**Msrb3, Peptide-methionine (R)-S-oxide reductase in Rattus norvegicus**

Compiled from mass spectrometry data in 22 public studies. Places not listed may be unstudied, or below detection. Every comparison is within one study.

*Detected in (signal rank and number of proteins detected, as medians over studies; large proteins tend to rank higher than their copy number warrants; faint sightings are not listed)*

- right ventricle | #1500 of 5300 (1 study)
- left ventricle | #1700 of 5400 (1 study)
- Sertoli cells | #1600 of 4400 (1 study)
- heart | #1700 of 4400 (6 studies, 530 to 2900)
- right atrium | #1900 of 5700 (1 study)
- left atrium | #1900 of 5600 (1 study)
- skeletal muscle | #1500 of 3400 (1 study)
- cardiomyocytes | #1800 of 4000 (3 studies, 1200 to 2300)
- bone marrow mesenchymal stromal cells | #2700 of 7300 (1 study)
- heart left ventricle | #1800 of 3400 (3 studies, 1600 to 2100)
- astrocytes | #2000 of 3700 (1 study)
- primitive heart tube | #3200 of 7100 (1 study)
- testis | #3600 of 5600 (1 study)
- glomerulus | #4000 of 6200 (1 study)
- spinal cord | #4500 of 6700 (2 studies, 4000 to 4900)

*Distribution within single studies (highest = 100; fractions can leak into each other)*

- skeletal muscle 100, testis 28, lung 24

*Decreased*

- 3D spheroid culture vs 2D monolayer culture, in primary cells from DMBA-induced mammary tumours of female Wistar rats, expanded in culture: 2× (n=5)

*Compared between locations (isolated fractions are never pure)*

- right atrium vs right ventricle, in heart tissue of rats: 1.6× lower (n=3)
- leg muscle vs kidney, in Rattus norvegicus: quantified only in leg muscle (n=4)